Title: TMPRSS11E (Transmembrane protease serine 11E) in Homo sapiens

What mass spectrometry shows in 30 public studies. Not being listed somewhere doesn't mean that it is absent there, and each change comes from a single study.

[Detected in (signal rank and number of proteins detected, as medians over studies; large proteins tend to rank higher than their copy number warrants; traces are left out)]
uterine fluid | no. 300 of 2400 (1 study)
buccal epithelial cells | no. 200 of 440 (1 study)
saliva (microbial community with Homo sapiens) | no. 440 of 1100 (1 study)
saliva | no. 440 of 970 (4 studies, 350 to 520)
sputum | no. 750 of 1800 (3 studies, 370 to 910)
esophagus | no. 820 of 2000 (4 studies, 230 to 1000)
gingival crevicular fluid (Homo sapiens with microbial community) | no. 900 of 2500 (1 study)
esophageal epithelium | no. 1000 of 2500 (1 study)
urine | no. 1100 of 2300 (2 studies, 550 to 1700)
epidermis | no. 1300 of 1900 (1 study)
dental plaque (microbial community with Homo sapiens) | no. 1600 of 2500 (1 study)
skin organoid epidermis | no. 2800 of 7100 (1 study)
bronchial epithelial cells (Homo sapiens with Severe acute respiratory syndrome coronavirus 2) | no. 2500 of 5400 (1 study)
bronchial epithelial cells (Homo sapiens with Severe acute respiratory syndrome-related coronavirus) | no. 2600 of 5400 (1 study)
organotypic epidermis | no. 3000 of 6700 (1 study)
bronchial epithelial cells | no. 2800 of 5500 (1 study)
craniopharyngioma | no. 3300 of 5300 (1 study)
head and neck squamous cell carcinoma tumor | no. 5400 of 9200 (1 study)

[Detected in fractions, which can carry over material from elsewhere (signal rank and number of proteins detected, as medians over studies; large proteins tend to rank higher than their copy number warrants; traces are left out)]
saliva, extracellular vesicles | no. 280 of 1100 (1 study)
plasma cells, cell surface | no. 500 of 3500 (1 study)

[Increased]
albumin-depleted amniotic fluid from pregnant women; about 31-33 weeks vs about 20 weeks of gestation: 2.6-fold (n=7)
albumin-depleted amniotic fluid from pregnant women; about 31-33 weeks vs about 26 weeks of gestation: 1.7-fold (n=7)
extracellular vesicles isolated from human amniotic fluid; term vs second trimester gestation: 2.4-fold (n=6)
early-stage non-small cell lung cancer tumours; squamous cell carcinoma vs adenocarcinoma: 1.4-fold (n=32)

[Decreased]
esophageal biopsies from people; active eosinophilic esophagitis vs controls without active disease: 4.1-fold (n=15)
human HCC827 lung adenocarcinoma cells; gefitinib-resistant HCC827/GR vs parental HCC827: quantified only in HCC827 parental (n=3)